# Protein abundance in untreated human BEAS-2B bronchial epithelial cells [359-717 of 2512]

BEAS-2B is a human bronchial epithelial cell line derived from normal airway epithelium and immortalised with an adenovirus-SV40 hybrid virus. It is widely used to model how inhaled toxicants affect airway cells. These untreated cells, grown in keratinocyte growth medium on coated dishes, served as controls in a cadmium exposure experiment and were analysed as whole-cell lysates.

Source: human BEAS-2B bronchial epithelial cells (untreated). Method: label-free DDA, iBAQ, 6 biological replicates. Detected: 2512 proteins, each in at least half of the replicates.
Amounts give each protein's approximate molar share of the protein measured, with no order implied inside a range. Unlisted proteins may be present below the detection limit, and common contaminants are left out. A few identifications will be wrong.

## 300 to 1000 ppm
Symbol,Accession,Protein
ANXA11,P50995,Annexin A11
ARL6IP5,O75915,PRA1 family protein 3
BANF1,O75531,Barrier-to-autointegration factor
CANX,P27824,Calnexin
DCTN2,Q13561,Dynactin subunit 2
DUT,P33316,"Deoxyuridine 5'-triphosphate nucleotidohydrolase, mitochondrial"
EIF2S1,P05198,Eukaryotic translation initiation factor 2 subunit 1
EMD,P50402,Emerin
FSCN1,Q16658,Fascin
GCSH,P23434,"Glycine cleavage system H protein, mitochondrial"
GMFB,P60983,Glia maturation factor beta
HINT1,P49773,Adenosine 5'-monophosphoramidase HINT1
HSPA4,P34932,Heat shock 70 kDa protein 4
LSM3,P62310,U6 snRNA-associated Sm-like protein LSm3
MTPN,P58546,Myotrophin
PA2G4,Q9UQ80,Proliferation-associated protein 2G4
PHB2,Q99623,Prohibitin-2
PPP2R1A,P30153,Serine/threonine-protein phosphatase 2A 65 kDa regulatory subunit A alpha isoform
RBBP7,Q16576,Histone-binding protein RBBP7
RPL38,P63173,Large ribosomal subunit protein eL38
RPS15,P62841,Small ribosomal subunit protein uS19
RUVBL1,Q9Y265,RuvB-like 1
S100A2,P29034,Protein S100-A2
SEPTIN2,Q15019,Septin-2
SHMT2,P34897,"Serine hydroxymethyltransferase, mitochondrial"
TMEM109,Q9BVC6,Voltage-gated monoatomic cation channel TMEM109
XRCC5,P13010,X-ray repair cross-complementing protein 5

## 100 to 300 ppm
Gene name,Accession,Name
AARS1,P49588,"Alanine--tRNA ligase, cytoplasmic"
ABRACL,Q9P1F3,Costars family protein ABRACL
ACAT1,P24752,"Acetyl-CoA acetyltransferase, mitochondrial"
ACOT7,O00154,Cytosolic acyl coenzyme A thioester hydrolase
ACTG2/ACTC1/ACTA2/…,P63267,"Actin, gamma-enteric smooth muscle"
ACTN1,P12814,Alpha-actinin-1
ACTR3,P61158,Actin-related protein 3
ADRM1,Q16186,Proteasomal ubiquitin receptor ADRM1
AHCY,P23526,Adenosylhomocysteinase
AHNAK,Q09666,Neuroblast differentiation-associated protein AHNAK
AK4,P27144,"Adenylate kinase 4, mitochondrial"
AKR1A1,P14550,Aldo-keto reductase family 1 member A1
ALCAM,Q13740,CD166 antigen
ALDH3A2,P51648,Aldehyde dehydrogenase family 3 member A2
ALDOC,P09972,Fructose-bisphosphate aldolase C
ANP32B,Q92688,Acidic leucine-rich nuclear phosphoprotein 32 family member B
ANXA7,P20073,Annexin A7
AP2M1,Q96CW1,AP-2 complex subunit mu
APEX1,P27695,DNA repair nuclease/redox regulator APEX1
ARCN1,P48444,Coatomer subunit delta
ARF4,P18085,ADP-ribosylation factor 4
ARF6,P62330,ADP-ribosylation factor 6
ARPC4,P59998,Actin-related protein 2/3 complex subunit 4
ARPC5,O15511,Actin-related protein 2/3 complex subunit 5
ATIC,P31939,Bifunctional purine biosynthesis protein ATIC
ATP5F1C,P36542,"ATP synthase F(1) complex subunit gamma, mitochondrial"
ATP5F1D,P30049,"ATP synthase F(1) complex subunit delta, mitochondrial"
ATP5MK,Q96IX5,"ATP synthase F(0) complex subunit k, mitochondrial"
ATP5PD,O75947,"ATP synthase peripheral stalk subunit d, mitochondrial"
ATP5PF,P18859,"ATP synthase peripheral stalk subunit F6, mitochondrial"
B2M,P61769,Beta-2-microglobulin
BASP1,P80723,Brain acid soluble protein 1
BCAP31,P51572,B-cell receptor-associated protein 31
BLVRA,P53004,Biliverdin reductase A
BLVRB,P30043,Flavin reductase (NADPH)
BOLA2,Q9H3K6,BolA-like protein 2
BSG,P35613,Basigin
BTF3,P20290,Transcription factor BTF3
BUB3,O43684,Mitotic checkpoint protein BUB3
C1QBP,Q07021,"Complement component 1 Q subcomponent-binding protein, mitochondrial"
CACYBP,Q9HB71,Calcyclin-binding protein
CALU,O43852,Calumenin
CAPNS1,P04632,Calpain small subunit 1
CAPRIN1,Q14444,Caprin-1
CAPZA2,P47755,F-actin-capping protein subunit alpha-2
CAV1,Q03135,Caveolin-1
CAVIN3,Q969G5,Caveolae-associated protein 3
CBR1,P16152,Carbonyl reductase [NADPH] 1
CBX1,P83916,Chromobox protein homolog 1
CBX5,P45973,Chromobox protein homolog 5
CCT5,P48643,T-complex protein 1 subunit epsilon
CD151,P48509,CD151 antigen
CDC37,Q16543,Hsp90 co-chaperone Cdc37
CDK1,P06493,Cyclin-dependent kinase 1
CDKN2A,P42771,Cyclin-dependent kinase inhibitor 2A
CETN2,P41208,Centrin-2
CHCHD3,Q9NX63,MICOS complex subunit MIC19
CHTOP,Q9Y3Y2,Chromatin target of PRMT1 protein
CISD2,Q8N5K1,CDGSH iron-sulfur domain-containing protein 2
CKAP4,Q07065,Cytoskeleton-associated protein 4
CLTB,P09497,Clathrin light chain B
CNN2,Q99439,Calponin-2
CNPY2,Q9Y2B0,Protein canopy homolog 2
COPB2,P35606,Coatomer subunit beta'
COPG1,Q9Y678,Coatomer subunit gamma-1
COPS8,Q99627,COP9 signalosome complex subunit 8
COPS9,Q8WXC6,COP9 signalosome complex subunit 9
COPZ1,P61923,Coatomer subunit zeta-1
CORO1C,Q9ULV4,Coronin-1C
COTL1,Q14019,Coactosin-like protein
COX4I1,P13073,"Cytochrome c oxidase subunit 4 isoform 1, mitochondrial"
COX5A,P20674,"Cytochrome c oxidase subunit 5A, mitochondrial"
COX5B,P10606,"Cytochrome c oxidase subunit 5B, mitochondrial"
COX6C,P09669,Cytochrome c oxidase subunit 6C
CRIP2,P52943,Cysteine-rich protein 2
CS,O75390,"Citrate synthase, mitochondrial"
CSE1L,P55060,Exportin-2
CSRP1,P21291,Cysteine and glycine-rich protein 1
CTSZ,Q9UBR2,Cathepsin Z
CZIB,Q9NWV4,CXXC motif containing zinc binding protein
DAD1,P61803,Dolichyl-diphosphooligosaccharide--protein glycosyltransferase subunit DAD1
DCTN5,Q9BTE1,Dynactin subunit 5
DCXR,Q7Z4W1,L-xylulose reductase
DDOST,P39656,Dolichyl-diphosphooligosaccharide--protein glycosyltransferase 48 kDa subunit
DDX17,Q92841,Probable ATP-dependent RNA helicase DDX17
DDX21,Q9NR30,Nucleolar RNA helicase 2
DDX3X,O00571,ATP-dependent RNA helicase DDX3X
DDX5,P17844,Probable ATP-dependent RNA helicase DDX5
DEK,P35659,Protein DEK
DENR,O43583,Density-regulated protein
DHCR24,Q15392,Delta(24)-sterol reductase
DHX9,Q08211,ATP-dependent RNA helicase A
DNAJB1,P25685,DnaJ homolog subfamily B member 1
DNAJC9,Q8WXX5,DnaJ homolog subfamily C member 9
DPY30,Q9C005,Protein dpy-30 homolog
DYNLL1,P63167,"Dynein light chain 1, cytoplasmic"
EBP,Q15125,"3-beta-hydroxysteroid-Delta(8),Delta(7)-isomerase"
ECH1,Q13011,"Delta(3,5)-Delta(2,4)-dienoyl-CoA isomerase, mitochondrial"
ECHS1,P30084,"Enoyl-CoA hydratase, mitochondrial"
EDF1,O60869,Endothelial differentiation-related factor 1
EEF1E1,O43324,Eukaryotic translation elongation factor 1 epsilon-1
EIF1,P41567,Eukaryotic translation initiation factor 1
EIF1AX/EIF1AY,P47813,"Eukaryotic translation initiation factor 1A, X-chromosomal"
EIF2S3/EIF2S3B,P41091,Eukaryotic translation initiation factor 2 subunit 3
EIF3C/EIF3CL,Q99613,Eukaryotic translation initiation factor 3 subunit C
EIF3G,O75821,Eukaryotic translation initiation factor 3 subunit G
EIF3I,Q13347,Eukaryotic translation initiation factor 3 subunit I
EIF3K,Q9UBQ5,Eukaryotic translation initiation factor 3 subunit K
EIF3M,Q7L2H7,Eukaryotic translation initiation factor 3 subunit M
EIF4A3,P38919,Eukaryotic initiation factor 4A-III
EIF4EBP1,Q13541,Eukaryotic translation initiation factor 4E-binding protein 1
EIF4H,Q15056,Eukaryotic translation initiation factor 4H
ELAVL1,Q15717,ELAV-like protein 1
ELOB,Q15370,Elongin-B
ELOVL1,Q9BW60,Very long chain fatty acid elongase 1
ENY2,Q9NPA8,Transcription and mRNA export factor ENY2
ERLIN2,O94905,Erlin-2
ERP44,Q9BS26,Endoplasmic reticulum resident protein 44
ETFA,P13804,"Electron transfer flavoprotein subunit alpha, mitochondrial"
ETFB,P38117,Electron transfer flavoprotein subunit beta
FABP5,Q01469,Fatty acid-binding protein 5
FARSA,Q9Y285,Phenylalanine--tRNA ligase alpha subunit
FBL,P22087,rRNA 2'-O-methyltransferase fibrillarin
FDFT1,P37268,Squalene synthase
FEN1,P39748,Flap endonuclease 1
FH,P07954,"Fumarate hydratase, mitochondrial"
FKBP3,Q00688,Peptidyl-prolyl cis-trans isomerase FKBP3
FKBP4,Q02790,Peptidyl-prolyl cis-trans isomerase FKBP4
FKBP5,Q13451,Peptidyl-prolyl cis-trans isomerase FKBP5
FLNB,O75369,Filamin-B
FUBP1,Q96AE4,Far upstream element-binding protein 1
G3BP1,Q13283,Ras GTPase-activating protein-binding protein 1
G6PD,P11413,Glucose-6-phosphate 1-dehydrogenase
GAMT,Q14353,Guanidinoacetate N-methyltransferase
GANAB,Q14697,Neutral alpha-glucosidase AB
GDI1,P31150,Rab GDP dissociation inhibitor alpha
GDI2,P50395,Rab GDP dissociation inhibitor beta
GON7,Q9BXV9,EKC/KEOPS complex subunit GON7
GPX1,P07203,Glutathione peroxidase 1
GRHPR,Q9UBQ7,Glyoxylate reductase/hydroxypyruvate reductase
GSN,P06396,Gelsolin
GSTO1,P78417,Glutathione S-transferase omega-1
H1-1,Q02539,Histone H1.1
HADHA,P40939,"Trifunctional enzyme subunit alpha, mitochondrial"
HAT1,O14929,Histone acetyltransferase type B catalytic subunit
HDGF,P51858,Hepatoma-derived growth factor
HIGD1A,Q9Y241,"HIG1 domain family member 1A, mitochondrial"
HINT2,Q9BX68,Adenosine 5'-monophosphoramidase HINT2
HLA-A,P04439,"HLA class I histocompatibility antigen, A alpha chain"
HMGN2,P05204,Non-histone chromosomal protein HMG-17
HNRNPA0,Q13151,Heterogeneous nuclear ribonucleoprotein A0
HNRNPA3,P51991,Heterogeneous nuclear ribonucleoprotein A3
HNRNPH3,P31942,Heterogeneous nuclear ribonucleoprotein H3
HNRNPUL2,Q1KMD3,Heterogeneous nuclear ribonucleoprotein U-like protein 2
HSPE1,P61604,"10 kDa heat shock protein, mitochondrial"
HSPH1,Q92598,Heat shock protein 105 kDa
HYOU1,Q9Y4L1,Hypoxia up-regulated protein 1
HYPK,Q9NX55,Huntingtin-interacting protein K
IDH1,O75874,Isocitrate dehydrogenase [NADP] cytoplasmic
IDI1,Q13907,Isopentenyl-diphosphate Delta-isomerase 1
IGF2BP3,O00425,Insulin-like growth factor 2 mRNA-binding protein 3
IL18,Q14116,Interleukin-18
ILF2,Q12905,Interleukin enhancer-binding factor 2
ILF3,Q12906,Interleukin enhancer-binding factor 3
IQGAP1,P46940,Ras GTPase-activating-like protein IQGAP1
KARS1,Q15046,Lysine--tRNA ligase
KHDRBS1,Q07666,"KH domain-containing, RNA-binding, signal transduction-associated protein 1"
LAMP1,P11279,Lysosome-associated membrane glycoprotein 1
LAMTOR5,O43504,Ragulator complex protein LAMTOR5
LMNB2,Q03252,Lamin-B2
LPCAT1,Q8NF37,Lysophosphatidylcholine acyltransferase 1
MANF,P55145,Mesencephalic astrocyte-derived neurotrophic factor
MAP4,P27816,Microtubule-associated protein 4
MAPRE1,Q15691,Microtubule-associated protein RP/EB family member 1
MAT2A,P31153,S-adenosylmethionine synthase isoform type-2
MATR3,P43243,Matrin-3
MCM2,P49736,DNA replication licensing factor MCM2
MCM3,P25205,DNA replication licensing factor MCM3
MCM4,P33991,DNA replication licensing factor MCM4
MCM7,P33993,DNA replication licensing factor MCM7
MGST1,P10620,Microsomal glutathione S-transferase 1
MPDU1,O75352,Mannose-P-dolichol utilization defect 1 protein
MRPL12,P52815,Large ribosomal subunit protein bL12m
MRTO4,Q9UKD2,mRNA turnover protein 4 homolog
MTHFD1,P11586,"C-1-tetrahydrofolate synthase, cytoplasmic"
MYDGF,Q969H8,Myeloid-derived growth factor
MYO1C,O00159,Unconventional myosin-Ic
NAPA,P54920,Alpha-soluble NSF attachment protein
NASP,P49321,Nuclear autoantigenic sperm protein
NDE1,Q9NXR1,Nuclear distribution protein nudE homolog 1
NDUFA5,Q16718,NADH dehydrogenase [ubiquinone] 1 alpha subcomplex subunit 5
NFU1,Q9UMS0,"NFU1 iron-sulfur cluster scaffold homolog, mitochondrial"
NHERF1,O14745,Na(+)/H(+) exchange regulatory cofactor NHE-RF1
NOP58,Q9Y2X3,Nucleolar protein 58
NPM3,O75607,Nucleoplasmin-3
NQO1,P15559,NAD(P)H dehydrogenase [quinone] 1
NUDC,Q9Y266,Nuclear migration protein nudC
NUDT5,Q9UKK9,ADP-sugar pyrophosphatase
NUTF2,P61970,Nuclear transport factor 2
OLA1,Q9NTK5,Obg-like ATPase 1
PABPC1,P11940,Polyadenylate-binding protein 1
PABPN1,Q86U42,Polyadenylate-binding protein 2
PAIP2,Q9BPZ3,Polyadenylate-binding protein-interacting protein 2
PARP1,P09874,Poly [ADP-ribose] polymerase 1
PAWR,Q96IZ0,PRKC apoptosis WT1 regulator protein
PCMT1,P22061,Protein-L-isoaspartate(D-aspartate) O-methyltransferase
PDAP1,Q13442,28 kDa heat- and acid-stable phosphoprotein
PDCD6,O75340,Programmed cell death protein 6
PDCD6IP,Q8WUM4,Programmed cell death 6-interacting protein
PDHB,P11177,"Pyruvate dehydrogenase E1 component subunit beta, mitochondrial"
PDXK,O00764,Pyridoxal kinase
PEA15,Q15121,Astrocytic phosphoprotein PEA-15
PFDN2,Q9UHV9,Prefoldin subunit 2
PFDN4,Q9NQP4,Prefoldin subunit 4
PFKP,Q01813,"ATP-dependent 6-phosphofructokinase, platelet type"
PFN2,P35080,Profilin-2
PGLS,O95336,6-phosphogluconolactonase
PHPT1,Q9NRX4,14 kDa phosphohistidine phosphatase
PIN1,Q13526,Peptidyl-prolyl cis-trans isomerase NIMA-interacting 1
PLIN3,O60664,Perilipin-3
PLOD2,O00469,"Procollagen-lysine,2-oxoglutarate 5-dioxygenase 2"
PLPBP,O94903,Pyridoxal phosphate homeostasis protein
POLE3,Q9NRF9,DNA polymerase epsilon subunit 3
POLR2H,P52434,"DNA-directed RNA polymerases I, II, and III subunit RPABC3"
PPP1CB,P62140,Serine/threonine-protein phosphatase PP1-beta catalytic subunit
PPP1R14B,Q96C90,Protein phosphatase 1 regulatory subunit 14B
PPP2CA,P67775,Serine/threonine-protein phosphatase 2A catalytic subunit alpha isoform
PRAF2,O60831,PRA1 family protein 2
PRDX5,P30044,"Peroxiredoxin-5, mitochondrial"
PRKAR1A,P10644,cAMP-dependent protein kinase type I-alpha regulatory subunit
PRPF19,Q9UMS4,Pre-mRNA-processing factor 19
PSIP1,O75475,PC4 and SFRS1-interacting protein
PSMA3,P25788,Proteasome subunit alpha type-3
PSMB1,P20618,Proteasome subunit beta type-1
PSMB2,P49721,Proteasome subunit beta type-2
PSMB4,P28070,Proteasome subunit beta type-4
PSMB7,Q99436,Proteasome subunit beta type-7
PSMC1,P62191,26S proteasome regulatory subunit 4
PSMC2,P35998,26S proteasome regulatory subunit 7
PSMC3,R4GNH3,26S proteasome regulatory subunit 6A
PSMC5,P62195,26S proteasome regulatory subunit 8
PSMD11,O00231,26S proteasome non-ATPase regulatory subunit 11
PSMD4,P55036,26S proteasome non-ATPase regulatory subunit 4
PSMD7,P51665,26S proteasome non-ATPase regulatory subunit 7
PSMD9,O00233,26S proteasome non-ATPase regulatory subunit 9
PSME1,Q06323,Proteasome activator complex subunit 1
PSME2,Q9UL46,Proteasome activator complex subunit 2
RAB10,P61026,Ras-related protein Rab-10
RAB11B/RAB11A,Q15907,Ras-related protein Rab-11B
RAB18,Q9NP72,Ras-related protein Rab-18
RAB2A,P61019,Ras-related protein Rab-2A
RAB5A,P20339,Ras-related protein Rab-5A
RALY,Q9UKM9,RNA-binding protein Raly
RAP1B/RAP1BL,P61224,Ras-related protein Rap-1b
RBBP4,Q09028,Histone-binding protein RBBP4
RBMX,P38159,"RNA-binding motif protein, X chromosome"
RBX1,P62877,E3 ubiquitin-protein ligase RBX1
RCC1,P18754,Regulator of chromosome condensation
REEP5,Q00765,Receptor expression-enhancing protein 5
RHOC,P08134,Rho-related GTP-binding protein RhoC
RPA1,P27694,Replication protein A 70 kDa DNA-binding subunit
RPL35A,P18077,Large ribosomal subunit protein eL33
RPS10,P46783,Small ribosomal subunit protein eS10
RPS28,P62857,Small ribosomal subunit protein eS28
RRBP1,Q9P2E9,Ribosome-binding protein 1
RTRAF,Q9Y224,"RNA transcription, translation and transport factor protein"
S100A13,Q99584,Protein S100-A13
S100A16,Q96FQ6,Protein S100-A16
SCAMP3,O14828,Secretory carrier-associated membrane protein 3
SEC61B,P60468,Protein transport protein Sec61 subunit beta
SELENOH,Q8IZQ5,Selenoprotein H
SEPTIN11,Q9NVA2,Septin-11
SEPTIN7,Q16181,Septin-7
SEPTIN9,Q9UHD8,Septin-9
SF3B5,Q9BWJ5,Splicing factor 3B subunit 5
SGTA,O43765,Small glutamine-rich tetratricopeptide repeat-containing protein alpha
SKP1,P63208,S-phase kinase-associated protein 1
SLC25A11,Q02978,Mitochondrial 2-oxoglutarate/malate carrier protein
SLC3A2,P08195,Amino acid transporter heavy chain SLC3A2
SMAP,O00193,Small acidic protein
SND1,Q7KZF4,Staphylococcal nuclease domain-containing protein 1
SNRNP70,P08621,U1 small nuclear ribonucleoprotein 70 kDa
SNU13,P55769,NHP2-like protein 1
SNX3,O60493,Sorting nexin-3
SPCS1,Q9Y6A9,Signal peptidase complex subunit 1
SPTBN1,Q01082,"Spectrin beta chain, non-erythrocytic 1"
SRP72,O76094,Signal recognition particle subunit SRP72
SRSF11,Q05519,Serine/arginine-rich splicing factor 11
SRSF6,Q13247,Serine/arginine-rich splicing factor 6
SSB,P05455,Lupus La protein
SSBP1,Q04837,"Single-stranded DNA-binding protein, mitochondrial"
SSR4,P51571,Translocon-associated protein subunit delta
SSRP1,Q08945,FACT complex subunit SSRP1
STOML2,Q9UJZ1,"Stomatin-like protein 2, mitochondrial"
SUMO1/SUMO1P1,P63165,Small ubiquitin-related modifier 1
SUPT16H,Q9Y5B9,FACT complex subunit SPT16
SURF4,O15260,Surfeit locus protein 4
SYNCRIP,O60506,Heterogeneous nuclear ribonucleoprotein Q
TARDBP,Q13148,TAR DNA-binding protein 43
TCEA1,P23193,Transcription elongation factor A protein 1
TMA7,Q9Y2S6,Translation machinery-associated protein 7
TMED9,Q9BVK6,Transmembrane emp24 domain-containing protein 9
TMEM205,Q6UW68,Transmembrane protein 205
TMOD3,Q9NYL9,Tropomodulin-3
TMPO,P42167,"Lamina-associated polypeptide 2, isoforms beta/gamma"
TMX1,Q9H3N1,Thioredoxin-related transmembrane protein 1
TPD52L2,O43399,Tumor protein D54
TPM2,P07951,Tropomyosin beta chain
TRA2B,P62995,Transformer-2 protein homolog beta
TRIM28,Q13263,Transcription intermediary factor 1-beta
TRMT112,Q9UI30,Multifunctional methyltransferase subunit TRM112-like protein
TSNAX,Q99598,Translin-associated protein X
TTC1,Q99614,Tetratricopeptide repeat protein 1
TTC9C,Q8N5M4,Tetratricopeptide repeat protein 9C
TUBA1C,Q9BQE3,Tubulin alpha-1C chain
TUFM,P49411,"Elongation factor Tu, mitochondrial"
TXNDC17,Q9BRA2,Thioredoxin domain-containing protein 17
TXNDC5,Q8NBS9,Thioredoxin domain-containing protein 5
U2AF1/U2AF1L4,Q01081,Splicing factor U2AF 35 kDa subunit
UBE2M,P61081,NEDD8-conjugating enzyme Ubc12
UBE2N/UBE2NL,P61088,Ubiquitin-conjugating enzyme E2 N
UBE2V1,Q13404,Ubiquitin-conjugating enzyme E2 variant 1
UBQLN1,Q9UMX0,Ubiquilin-1
UQCRC1,P31930,"Cytochrome b-c1 complex subunit 1, mitochondrial"
UQCRC2,P22695,"Cytochrome b-c1 complex subunit 2, mitochondrial"
VAMP8,Q9BV40,Vesicle-associated membrane protein 8
VAT1,Q99536,Synaptic vesicle membrane protein VAT-1 homolog
VCL,P18206,Vinculin
VTA1,Q9NP79,Vacuolar protein sorting-associated protein VTA1 homolog
WDR1,O75083,WD repeat-containing protein 1
YBX1,P67809,Y-box-binding protein 1
ZYX,Q15942,Zyxin